**Pseudomonas aeruginosa 7-carboxy-7-deazaguanine synthase (queE) [A0A0H2Z776]**

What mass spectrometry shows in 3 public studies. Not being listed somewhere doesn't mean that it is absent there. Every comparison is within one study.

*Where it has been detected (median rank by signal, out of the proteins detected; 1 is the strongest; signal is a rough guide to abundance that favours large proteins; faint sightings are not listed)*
* cultured cells (Pseudomonas aeruginosa with Pseudomonas phage phiKZ)	rank 1800 of 3300 (1 study)
* cultured cells	rank 2000 of 3300 (2 studies, 1700 to 2300)

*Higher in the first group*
* Pseudomonas aeruginosa UCBPP-PA14 cells in MOPS minimal medium; transition to carbon starvation (immediately after switch) vs 48 h nitrogen starvation: 2.9-fold (n=4)
* Pseudomonas aeruginosa UCBPP-PA14 cells in MOPS minimal medium; 24 h carbon starvation (after nitrogen starvation) vs 48 h nitrogen starvation: 3.4-fold (n=4)
* Pseudomonas aeruginosa UCBPP-PA14 cells in MOPS minimal medium; nutrient-replete growth vs 48 h nitrogen starvation: 15-fold (n=4)